Proteins in the culture medium of healthy-donor human iPSC-derived spinal microtissues (1 to 416 of 833)

Spinal microtissues are small three-dimensional aggregates assembled from three cell types made from human induced pluripotent stem cells: spinal motor neurons, spinal astrocytes and microglia. They were built to model the inflammatory environment of the spinal cord in amyotrophic lateral sclerosis, in particular the form caused by a repeat expansion in C9orf72. This sample is the conditioned medium of microtissues from healthy control lines, given no drug, and analysed by label-free mass spectrometry.

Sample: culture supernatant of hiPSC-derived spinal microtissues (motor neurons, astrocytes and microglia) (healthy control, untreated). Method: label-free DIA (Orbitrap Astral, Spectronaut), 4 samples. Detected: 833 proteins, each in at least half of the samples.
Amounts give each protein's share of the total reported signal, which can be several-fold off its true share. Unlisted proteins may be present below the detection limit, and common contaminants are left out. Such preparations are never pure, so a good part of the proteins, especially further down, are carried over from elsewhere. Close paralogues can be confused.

H4C1 (Histone H4) — 7.7%
H2BC12/H2BC12L/H2BC5/… (Histone H2B type 1-K) — 5.3%
H2AC11/H2AC20/H2AC18/… (Histone H2A type 1) — 5%
ACTB (Actin, cytoplasmic 1) — 3.3%
H3C1/H3-3A/H3-4/… (Histone H3.1) — 3%
LYZ (Lysozyme C) — 1.5%
TKT (Transketolase) — 1.4%
MSN (Moesin) — 1.2%
RPS27A (Ubiquitin-ribosomal protein eS31 fusion protein) — 1.2%
RDX (Radixin) — 1.2%
C3 (Complement C3) — 1.2%
CFL1 (Cofilin-1) — 1.1%
CFI (Complement factor I) — 1%
GDI2 (Rab GDP dissociation inhibitor beta) — 0.82%
CYCS (Cytochrome c) — 0.81%
PPIB (Peptidyl-prolyl cis-trans isomerase B) — 0.79%
ISOC1 (Isochorismatase domain-containing protein 1) — 0.79%
TUBA1B (Tubulin alpha-1B chain) — 0.78%
PFN1 (Profilin-1) — 0.76%
ENO1 (Alpha-enolase) — 0.75%
YWHAE (14-3-3 protein epsilon) — 0.7%
FN1 (Fibronectin) — 0.67%
GPI (Glucose-6-phosphate isomerase) — 0.65%
C1QC (Complement C1q subcomponent subunit C) — 0.64%
CAT (Catalase) — 0.63%
HSP90AB1 (Heat shock protein HSP 90-beta) — 0.54%
GSN (Gelsolin) — 0.53%
MDH1 (Malate dehydrogenase, cytoplasmic) — 0.52%
PDIA3 (Protein disulfide-isomerase A3) — 0.46%
PKM (Pyruvate kinase PKM) — 0.46%
DPYSL2 (Dihydropyrimidinase-related protein 2) — 0.45%
C1QB (Complement C1q subcomponent subunit B) — 0.44%
TGFBI (Transforming growth factor-beta-induced protein ig-h3) — 0.44%
COTL1 (Coactosin-like protein) — 0.44%
IGFBP4 (Insulin-like growth factor-binding protein 4) — 0.44%
LDHA (L-lactate dehydrogenase A chain) — 0.43%
HSPA8 (Heat shock cognate 71 kDa protein) — 0.41%
LDHB (L-lactate dehydrogenase B chain) — 0.4%
HNRNPA1 (Heterogeneous nuclear ribonucleoprotein A1) — 0.39%
FSCN1 (Fascin) — 0.39%
PSMA1 (Proteasome subunit alpha type-1) — 0.39%
GAPDH (Glyceraldehyde-3-phosphate dehydrogenase) — 0.38%
DPYSL3 (Dihydropyrimidinase-related protein 3) — 0.36%
PRDX2 (Peroxiredoxin-2) — 0.34%
ACTA2 (Actin, aortic smooth muscle) — 0.34%
ECM1 (Extracellular matrix protein 1) — 0.33%
PIGR (Polymeric immunoglobulin receptor) — 0.33%
HDGF (Hepatoma-derived growth factor) — 0.32%
TIMP1 (Metalloproteinase inhibitor 1) — 0.32%
ALDOA (Fructose-bisphosphate aldolase A) — 0.31%
H1-3 (Histone H1.3) — 0.31%
S100A8 (Protein S100-A8) — 0.31%
PGK1 (Phosphoglycerate kinase 1) — 0.3%
PYGL (Glycogen phosphorylase, liver form) — 0.29%
PEBP1 (Phosphatidylethanolamine-binding protein 1) — 0.29%
H1-5 (Histone H1.5) — 0.28%
PGD (6-phosphogluconate dehydrogenase, decarboxylating) — 0.27%
EEF1A1/EEF1A1P5 (Elongation factor 1-alpha 1) — 0.27%
PSMA7 (Proteasome subunit alpha type-7) — 0.27%
NCL (Nucleolin) — 0.26%
EZR (Ezrin) — 0.26%
NME2 (Nucleoside diphosphate kinase B) — 0.26%
TXN (Thioredoxin) — 0.26%
ILF3 (Interleukin enhancer-binding factor 3) — 0.26%
S100A11 (Protein S100-A11) — 0.26%
PRDX1 (Peroxiredoxin-1) — 0.26%
PSMA6 (Proteasome subunit alpha type-6) — 0.25%
OTC (Ornithine transcarbamylase, mitochondrial) — 0.25%
PSMB5 (Proteasome subunit beta type-5) — 0.25%
YWHAG (14-3-3 protein gamma) — 0.24%
STIP1 (Stress-induced-phosphoprotein 1) — 0.24%
AHCY (Adenosylhomocysteinase) — 0.23%
HMGB1 (High mobility group protein B1) — 0.23%
C4A/C4B (Complement C4-A) — 0.23%
VIM (Vimentin) — 0.23%
MYH9 (Myosin-9) — 0.23%
MDH2 (Malate dehydrogenase, mitochondrial) — 0.23%
RBP1 (Retinol-binding protein 1) — 0.23%
MAP1LC3B2/MAP1LC3B (Microtubule-associated protein 1 light chain 3 beta 2) — 0.23%
CST3 (Cystatin-C) — 0.22%
PRB3 (Basic salivary proline-rich protein 3) — 0.22%
FABP5 (Fatty acid-binding protein 5) — 0.22%
TNC (Tenascin) — 0.22%
D2IYL2 (Corneodesmosin) — 0.22%
PYGB (Glycogen phosphorylase, brain form) — 0.22%
DPYSL5 (Dihydropyrimidinase-related protein 5) — 0.22%
MMP9 (Matrix metalloproteinase-9) — 0.22%
ANXA2 (Annexin A2) — 0.21%
CTSD (Cathepsin D) — 0.21%
QSOX1 (Sulfhydryl oxidase 1) — 0.21%
IGFBP5 (Insulin-like growth factor-binding protein 5) — 0.21%
YWHAZ (14-3-3 protein zeta/delta) — 0.21%
MIF (Macrophage migration inhibitory factor) — 0.21%
MARCKS (Myristoylated alanine-rich C-kinase substrate) — 0.21%
CKB (Creatine kinase B-type) — 0.2%
SOD2 (Superoxide dismutase [Mn], mitochondrial) — 0.2%
PSMA4 (Proteasome subunit alpha type-4) — 0.2%
PPIA (Peptidyl-prolyl cis-trans isomerase A) — 0.2%
HSP90AA1 (Heat shock protein HSP 90-alpha) — 0.2%
H2BC26 (Histone H2B type 3-B) — 0.2%
HNRNPA2B1 (Heterogeneous nuclear ribonucleoproteins A2/B1) — 0.2%
H3-7 (Histone H3-7) — 0.2%
CORO1A (Coronin-1A) — 0.19%
TPI1 (Triosephosphate isomerase) — 0.18%
MANF (Mesencephalic astrocyte-derived neurotrophic factor) — 0.17%
TMSB4X (Thymosin beta-4) — 0.17%
C1QA (Complement C1q subcomponent subunit A) — 0.17%
NPM1 (Nucleophosmin) — 0.17%
CRMP1 (Dihydropyrimidinase-related protein 1) — 0.17%
FLNA (Filamin-A) — 0.17%
EEF2 (Elongation factor 2) — 0.17%
IGFBP7 (Insulin-like growth factor-binding protein 7) — 0.17%
COL6A1 (Collagen alpha-1(VI) chain) — 0.17%
CALM1/CALM2/CALM3 (Calmodulin-1) — 0.17%
PSMB3 (Proteasome subunit beta type-3) — 0.17%
DSP (Desmoplakin) — 0.17%
IDH1 (Isocitrate dehydrogenase [NADP] cytoplasmic) — 0.17%
PSMB1 (Proteasome subunit beta type-1) — 0.16%
TUBB3 (Tubulin beta-3 chain) — 0.16%
SNRPD1 (Small nuclear ribonucleoprotein Sm D1) — 0.16%
F13A1 (Coagulation factor XIII A chain) — 0.16%
COL1A1 (Collagen alpha-1(I) chain) — 0.16%
PSMB4 (Proteasome subunit beta type-4) — 0.16%
SERPING1 (Plasma protease C1 inhibitor) — 0.16%
CTSB (Cathepsin B) — 0.16%
HMGN1 (High-mobility group nucleosome binding domain 1) — 0.15%
MAP1B (Microtubule-associated protein 1B) — 0.15%
B4DE59 (Junction plakoglobin) — 0.14%
RPL10A (Large ribosomal subunit protein uL1) — 0.14%
NAMPT (Nicotinamide phosphoribosyltransferase) — 0.14%
VCL (Vinculin) — 0.14%
D3DPU2 (Adenylyl cyclase-associated protein) — 0.14%
HSPA5 (Endoplasmic reticulum chaperone BiP) — 0.14%
SNRPD2 (Small nuclear ribonucleoprotein Sm D2) — 0.14%
HNRNPC (Heterogeneous nuclear ribonucleoproteins C1/C2) — 0.14%
ARHGDIA (Rho GDP-dissociation inhibitor 1) — 0.13%
HMGB2 (High mobility group protein B2) — 0.13%
ZG16B (Pancreatic adenocarcinoma up-regulated factor) — 0.13%
PSMB6 (Proteasome subunit beta type-6) — 0.13%
TALDO1 (Transaldolase) — 0.13%
VCP (Transitional endoplasmic reticulum ATPase) — 0.13%
FUS (RNA-binding protein FUS) — 0.13%
DPYS (Dihydropyrimidinase) — 0.13%
SERPINF1 (Pigment epithelium-derived factor) — 0.13%
S100A9 (Protein S100-A9) — 0.13%
JCHAIN (Immunoglobulin J chain) — 0.12%
PSMA3 (Proteasome subunit alpha type-3) — 0.12%
MAPRE1 (Microtubule-associated protein RP/EB family member 1) — 0.12%
SCGB2A1 (Mammaglobin-B) — 0.12%
PSMB7 (Proteasome subunit beta type-7) — 0.12%
HEXB (Beta-hexosaminidase) — 0.12%
ALDH1A1 (Aldehyde dehydrogenase 1A1) — 0.12%
TUBB2A (Tubulin beta-2A chain) — 0.12%
STMN1 (Stathmin) — 0.12%
ILF2 (Interleukin enhancer-binding factor 2) — 0.12%
CORO1C (Coronin-1C) — 0.12%
YWHAB (14-3-3 protein beta/alpha) — 0.12%
WDR1 (WD repeat-containing protein 1) — 0.12%
CCT5 (T-complex protein 1 subunit epsilon) — 0.12%
COL3A1 (Collagen alpha-1(III) chain) — 0.12%
GOT2 (Aspartate aminotransferase, mitochondrial) — 0.12%
ARPC2 (Actin-related protein 2/3 complex subunit 2) — 0.12%
HSPA1A/HSPA1B (Heat shock 70 kDa protein 1A) — 0.12%
RBM8A (RNA-binding protein 8A) — 0.11%
PSMB2 (Proteasome subunit beta type-2) — 0.11%
HNRNPD (Heterogeneous nuclear ribonucleoprotein D0) — 0.11%
UGP2 (UTP--glucose-1-phosphate uridylyltransferase) — 0.11%
A0A193CHQ9 (10E8 heavy chain variable region) — 0.11%
YBX1 (Y-box-binding protein 1) — 0.11%
TUBB (Tubulin beta chain) — 0.11%
HMGB3 (High mobility group protein B3) — 0.11%
HSPA4 (Heat shock 70 kDa protein 4) — 0.11%
GGH (Gamma-glutamyl hydrolase) — 0.1%
FUCA1 (Tissue alpha-L-fucosidase) — 0.1%
ARPC4 (Actin-related protein 2/3 complex subunit 4) — 0.1%
IQGAP1 (Ras GTPase-activating-like protein IQGAP1) — 0.1%
EEF1G (Elongation factor 1-gamma) — 0.1%
UCHL1 (Ubiquitin carboxyl-terminal hydrolase isozyme L1) — 0.1%
MARCKSL1 (MARCKS-related protein) — 0.1%
FAH (Fumarylacetoacetase) — 0.1%
GDI1 (Rab GDP dissociation inhibitor alpha) — 0.1%
ALDH9A1 (4-trimethylaminobutyraldehyde dehydrogenase) — 0.1%
ALDH2 (Aldehyde dehydrogenase, mitochondrial) — 0.1%
COL6A2 (Collagen alpha-2(VI) chain) — 0.099%
MMP2 (72 kDa type IV collagenase) — 0.099%
B4DQ50 (cDNA FLJ56823, highly similar to Protein-glutamine gamma-glutamyltransferase E) — 0.098%
B4E1Z4 (Complement C2) — 0.098%
FKBP3 (Peptidyl-prolyl cis-trans isomerase FKBP3) — 0.098%
RAN (GTP-binding nuclear protein Ran) — 0.098%
BLMH (Bleomycin hydrolase) — 0.097%
DDAH2 (Putative hydrolase DDAH2) — 0.096%
GOT1 (Aspartate aminotransferase, cytoplasmic) — 0.096%
SNRPD3 (Small nuclear ribonucleoprotein Sm D3) — 0.096%
SNRPA (U1 small nuclear ribonucleoprotein A) — 0.095%
IGL@ (IGL@ protein) — 0.095%
QPRT (Nicotinate-nucleotide pyrophosphorylase [carboxylating]) — 0.094%
VPS26A (Vacuolar protein sorting-associated protein 26A) — 0.094%
ACTR2 (Actin-related protein 2) — 0.094%
CAPZB (F-actin-capping protein subunit beta) — 0.093%
PSMA2 (Proteasome subunit alpha type-2) — 0.093%
HDGFL3 (Hepatoma-derived growth factor-related protein 3) — 0.092%
PRB4 (Basic salivary proline-rich protein 4) — 0.091%
AZGP1 (Zinc-alpha-2-glycoprotein) — 0.091%
KRT19 (Keratin, type I cytoskeletal 19) — 0.089%
KCTD12 (BTB/POZ domain-containing protein KCTD12) — 0.088%
MUC7 (Mucin-7) — 0.088%
SNRPB/SNRPN (Small nuclear ribonucleoprotein-associated proteins B and B') — 0.088%
CNDP2 (Cytosolic non-specific dipeptidase) — 0.088%
XRCC6 (X-ray repair cross-complementing protein 6) — 0.087%
DPYSL4 (Dihydropyrimidinase-related protein 4) — 0.086%
CD14 (Monocyte differentiation antigen CD14) — 0.085%
ARG1 (Arginase-1) — 0.085%
CSTB (Cystatin-B) — 0.085%
SF3A1 (Splicing factor 3A subunit 1) — 0.085%
RTN3 (Reticulon-3) — 0.084%
A0A679KL62 (ACX82) — 0.084%
RRBP1 (p180/ribosome receptor) — 0.084%
ELAVL4 (ELAV-like protein 4) — 0.083%
TIMP2 (Metalloproteinase inhibitor 2) — 0.082%
TTN (Titin) — 0.082%
UBE2I (SUMO-conjugating enzyme UBC9) — 0.082%
DCX (Neuronal migration protein doublecortin) — 0.082%
XRCC5 (X-ray repair cross-complementing protein 5) — 0.082%
RNASE1 (Ribonuclease pancreatic) — 0.08%
B2M (Beta-2-microglobulin) — 0.078%
MACROH2A1 (Core histone macro-H2A.1) — 0.078%
ADH5 (Alcohol dehydrogenase class-3) — 0.077%
SPON1 (Spondin-1) — 0.077%
CST4 (Cystatin-S) — 0.076%
RTN1 (Reticulon-1) — 0.076%
BDNF (Neurotrophic factor BDNF precursor form) — 0.076%
ENPP2 (Autotaxin) — 0.076%
CCT8 (T-complex protein 1 subunit theta) — 0.075%
PTGR1 (Prostaglandin reductase 1) — 0.075%
IGLL5 (Immunoglobulin lambda-like polypeptide 5) — 0.074%
GGCT (Gamma-glutamylcyclotransferase) — 0.074%
ACTN1 (Alpha-actinin-1) — 0.073%
PRH1 (Proline rich protein HaeIII subfamily 1) — 0.073%
LAP3 (Cytosol aminopeptidase) — 0.073%
PAFAH1B1 (Platelet-activating factor acetylhydrolase IB subunit beta) — 0.072%
CLTC (Clathrin heavy chain 1) — 0.072%
EIF4A1 (Eukaryotic initiation factor 4A-I) — 0.071%
B4DN21 (Fibronectin) — 0.071%
LCP1 (Plastin-2) — 0.07%
PSMA5 (Proteasome subunit alpha type-5) — 0.069%
SUMO2 (Small ubiquitin-related modifier 2) — 0.069%
HNRNPM (Heterogeneous nuclear ribonucleoprotein M) — 0.069%
SEPTIN2 (Septin-2) — 0.069%
LMNB1 (Lamin-B1) — 0.069%
GNPDA1 (Glucosamine-6-phosphate deaminase 1) — 0.068%
GLUD1 (Glutamate dehydrogenase 1, mitochondrial) — 0.067%
ISYNA1 (Inositol-3-phosphate synthase 1) — 0.067%
CDV3 (Protein CDV3 homolog) — 0.067%
PRDX6 (Peroxiredoxin-6) — 0.067%
UBE2N (Ubiquitin-conjugating enzyme E2 N) — 0.066%
ENO2 (Gamma-enolase) — 0.066%
DDX39B (Spliceosome RNA helicase DDX39B) — 0.066%
GDNF (Glial cell line-derived neurotrophic factor) — 0.066%
SAA4 (Serum amyloid A-4 protein) — 0.065%
SRSF2 (Serine/arginine-rich splicing factor 2) — 0.065%
PGAM1 (Phosphoglycerate mutase 1) — 0.065%
NPC2 (NPC intracellular cholesterol transporter 2) — 0.065%
GNS (N-acetylglucosamine-6-sulfatase) — 0.064%
TUBB4B (Tubulin beta-4B chain) — 0.064%
HSPD1 (60 kDa heat shock protein, mitochondrial) — 0.064%
CTSZ (Cathepsin Z) — 0.064%
UBE2L3 (Ubiquitin-conjugating enzyme E2 L3) — 0.064%
RPS3 (Small ribosomal subunit protein uS3) — 0.063%
NPEPPS (Puromycin-sensitive aminopeptidase) — 0.062%
CCT7 (T-complex protein 1 subunit eta) — 0.062%
GATM (Glycine amidinotransferase, mitochondrial) — 0.062%
IGFBPL1 (Insulin-like growth factor-binding protein-like 1) — 0.062%
ACLY (ATP-citrate synthase) — 0.061%
MACROH2A2 (Core histone macro-H2A.2) — 0.061%
RPS3A (Small ribosomal subunit protein eS1) — 0.061%
A0A1W2PNV4 (Actin-related protein 2/3 complex subunit 1A) — 0.061%
CAPZA2 (F-actin-capping protein subunit alpha-2) — 0.061%
AMY1B/AMY1C/AMY1A (Alpha-amylase 1B) — 0.06%
GNAI2 (Guanine nucleotide-binding protein G(i) subunit alpha-2) — 0.06%
LMNA (Prelamin-A/C) — 0.059%
LGALS1 (Galectin-1) — 0.059%
TPM3 (Tropomyosin alpha-3 chain) — 0.058%
SPTBN1 (Spectrin beta chain, non-erythrocytic 1) — 0.057%
MAP4 (Microtubule-associated protein 4) — 0.056%
SFPQ (Splicing factor, proline- and glutamine-rich) — 0.056%
ACTR3 (Actin-related protein 3) — 0.056%
CCT4 (T-complex protein 1 subunit delta) — 0.056%
COL18A1 (Collagen alpha-1(XVIII) chain) — 0.056%
PSMD7 (26S proteasome non-ATPase regulatory subunit 7) — 0.055%
HSP90B1 (Endoplasmin) — 0.055%
ANXA5 (Annexin A5) — 0.055%
FH (Fumarate hydratase, mitochondrial) — 0.054%
CCT6A (T-complex protein 1 subunit zeta) — 0.054%
TXNRD1 (Thioredoxin reductase 1, cytoplasmic) — 0.054%
GSTP1 (Glutathione S-transferase P) — 0.053%
ANXA1 (Annexin A1) — 0.052%
IGFBP3 (Insulin-like growth factor-binding protein 3) — 0.052%
HSPB1 (Heat shock protein beta-1) — 0.052%
CLSTN1 (Calsyntenin-1) — 0.051%
FKBP1A (Peptidyl-prolyl cis-trans isomerase FKBP1A) — 0.051%
AOX1 (Aldehyde oxidase) — 0.051%
COL1A2 (Collagen alpha-2(I) chain) — 0.051%
POSTN (Periostin) — 0.051%
SERPINH1 (Serpin H1) — 0.05%
PAICS (Bifunctional phosphoribosylaminoimidazole carboxylase/phosphoribosylaminoimidazole succinocarboxamide synthetase) — 0.05%
RAC1 (Ras-related C3 botulinum toxin substrate 1) — 0.05%
APEX1 (DNA repair nuclease/redox regulator APEX1) — 0.049%
PARP1 (Poly [ADP-ribose] polymerase 1) — 0.049%
HARS1 (Histidine--tRNA ligase, cytoplasmic) — 0.048%
HNRNPK (Heterogeneous nuclear ribonucleoprotein K) — 0.048%
LGALS3 (Galectin-3) — 0.047%
SNRPGP15/SNRPG (Putative small nuclear ribonucleoprotein G-like protein 15) — 0.047%
A0A5C2GB33 (IGH + IGL c476_heavy_IGHV3-74_IGHD3-10_IGHJ4) — 0.046%
SNRPF (Small nuclear ribonucleoprotein F) — 0.046%
EIF3B (Eukaryotic translation initiation factor 3 subunit B) — 0.046%
GM2A (Ganglioside GM2 activator) — 0.046%
HNRNPU (Heterogeneous nuclear ribonucleoprotein U) — 0.046%
PGM2 (Phosphopentomutase) — 0.046%
PDIA4 (Protein disulfide-isomerase A4) — 0.046%
EDF1 (Endothelial differentiation-related factor 1) — 0.046%
HNRNPUL2 (Heterogeneous nuclear ribonucleoprotein U-like protein 2) — 0.045%
BASP1 (Brain acid soluble protein 1) — 0.045%
APOE (Apolipoprotein E) — 0.045%
SRSF1 (Serine/arginine-rich splicing factor 1) — 0.045%
DBI (Acyl-CoA-binding protein) — 0.044%
YWHAH (14-3-3 protein eta) — 0.044%
CTSC (Dipeptidyl peptidase 1) — 0.044%
SERPINB1 (Leukocyte elastase inhibitor) — 0.044%
PRPF19 (Pre-mRNA-processing factor 19) — 0.044%
PSAT1 (Phosphoserine aminotransferase) — 0.044%
ARPC3 (Actin-related protein 2/3 complex subunit 3) — 0.043%
GSTO1 (Glutathione S-transferase omega-1) — 0.043%
MAT2A (S-adenosylmethionine synthase isoform type-2) — 0.043%
PSAP (Prosaposin) — 0.043%
TCP1 (T-complex protein 1 subunit alpha) — 0.043%
CALD1 (Caldesmon) — 0.042%
RTN4 (Reticulon-4) — 0.042%
HSPE1 (10 kDa heat shock protein, mitochondrial) — 0.042%
MYDGF (Myeloid-derived growth factor) — 0.042%
PARK7 (Parkinson disease protein 7) — 0.042%
AP1G1 (AP-1 complex subunit gamma-1) — 0.041%
UBA1 (Ubiquitin-like modifier-activating enzyme 1) — 0.041%
AKR1A1 (Aldo-keto reductase family 1 member A1) — 0.041%
RPS16 (Small ribosomal subunit protein uS9) — 0.04%
RBMX (RNA-binding motif protein, X chromosome) — 0.04%
CCT3 (T-complex protein 1 subunit gamma) — 0.04%
TSN (Translin) — 0.04%
PLTP (Phospholipid transfer protein) — 0.04%
DPP3 (Dipeptidyl peptidase 3) — 0.04%
SPP1 (Osteopontin) — 0.039%
PDAP1 (28 kDa heat- and acid-stable phosphoprotein) — 0.039%
DYNC1H1 (Cytoplasmic dynein 1 heavy chain 1) — 0.039%
TWF2 (Twinfilin-2) — 0.039%
GALNT2 (Polypeptide N-acetylgalactosaminyltransferase 2) — 0.039%
SPARC (SPARC) — 0.038%
PNP (Purine nucleoside phosphorylase) — 0.038%
SARS1 (Serine--tRNA ligase, cytoplasmic) — 0.038%
FDPS (Farnesyl pyrophosphate synthase) — 0.038%
S100A4 (Protein S100-A4) — 0.038%
PGM1 (Phosphoglucomutase-1) — 0.038%
PCBD1 (Pterin-4-alpha-carbinolamine dehydratase) — 0.038%
AIFM1 (Apoptosis-inducing factor 1, mitochondrial) — 0.038%
HNRNPAB (Heterogeneous nuclear ribonucleoprotein A/B) — 0.038%
RPS11 (Small ribosomal subunit protein uS17) — 0.037%
TPM4 (Tropomyosin alpha-4 chain) — 0.037%
ME1 (NADP-dependent malic enzyme) — 0.037%
RPS18 (Small ribosomal subunit protein uS13) — 0.037%
PSMD11 (26S proteasome non-ATPase regulatory subunit 11) — 0.037%
DECR1 (2,4-dienoyl-CoA reductase [(3E)-enoyl-CoA-producing], mitochondrial) — 0.037%
PLD3 (5'-3' exonuclease PLD3) — 0.037%
ACTN4 (Alpha-actinin-4) — 0.037%
MYL12B/MYL12A (Myosin regulatory light chain 12B) — 0.036%
LTA4H (Leukotriene A-4 hydrolase) — 0.036%
RO60 (RNA-binding protein RO60) — 0.036%
HNRNPDL (Heterogeneous nuclear ribonucleoprotein D-like) — 0.035%
RPS4X (Small ribosomal subunit protein eS4, X isoform) — 0.035%
KRT18 (Keratin, type I cytoskeletal 18) — 0.035%
LGALS7 (Galectin-7) — 0.035%
PSMD3 (26S proteasome non-ATPase regulatory subunit 3) — 0.035%
TP53I3 (Quinone oxidoreductase PIG3) — 0.035%
THBS1 (Thrombospondin-1) — 0.034%
RPL19 (Large ribosomal subunit protein eL19) — 0.034%
GNB1 (Guanine nucleotide-binding protein G(I)/G(S)/G(T) subunit beta-1) — 0.034%
AP2B1 (AP-2 complex subunit beta) — 0.034%
UBE2D3 (Ubiquitin-conjugating enzyme E2 D3) — 0.034%
TARS1 (Threonine--tRNA ligase 1, cytoplasmic) — 0.034%
DCLK1 (Serine/threonine-protein kinase DCLK1) — 0.034%
KIF5B (Kinesin-1 heavy chain) — 0.034%
FASN (Fatty acid synthase) — 0.033%
DLD (Dihydrolipoyl dehydrogenase, mitochondrial) — 0.033%
A0A5C2G570 (IGL c2717_light_IGKV4-1_IGKJ2) — 0.033%
PCCB (Propionyl-CoA carboxylase beta chain, mitochondrial) — 0.033%
UGDH (UDP-glucose 6-dehydrogenase) — 0.033%
B7Z507 (Matrix metalloproteinase-9) — 0.032%
AP2S1 (AP-2 complex subunit sigma) — 0.032%
YWHAQ (14-3-3 protein theta) — 0.032%
NAXE (NAD(P)H-hydrate epimerase) — 0.032%
KPNB1 (Importin subunit beta-1) — 0.032%
ARHGDIB (Rho GDP-dissociation inhibitor 2) — 0.032%
JUP (Junction plakoglobin) — 0.032%
PLEC (Plectin) — 0.032%
SGSH (N-sulphoglucosamine sulphohydrolase) — 0.032%
B4DMR3 (cDNA FLJ51896, highly similar to Glia-derived nexin) — 0.032%
PLA2G7 (Platelet-activating factor acetylhydrolase) — 0.032%
RPS15A (Small ribosomal subunit protein uS8) — 0.031%
RAB5A/RAB5C/RAB5B (Ras-related protein Rab-5A) — 0.031%
PRCP (Lysosomal Pro-X carboxypeptidase) — 0.031%
PSMB8 (Proteasome subunit beta type-8) — 0.031%
NELL2 (Protein kinase C-binding protein NELL2) — 0.03%
DNPEP (Aspartyl aminopeptidase) — 0.03%
BUB3 (Mitotic checkpoint protein BUB3) — 0.03%
PA2G4 (Proliferation-associated protein 2G4) — 0.03%
CALR (Calreticulin) — 0.03%
ANP32B (Acidic leucine-rich nuclear phosphoprotein 32 family member B) — 0.029%
ATP6V1A (V-type proton ATPase catalytic subunit A) — 0.029%
FERMT3 (Fermitin family homolog 3) — 0.029%

Complement C3, C1q subunits B and C, complement factor I and lysozyme are prominent, consistent with secretion by the microglia. Histones, actin, glycolytic enzymes and other cytoplasmic proteins sit near the top as well, so much of the medium's protein content probably comes from cells that died or lysed rather than from active secretion. The values are each protein's share of the total measured intensity, not absolute amounts.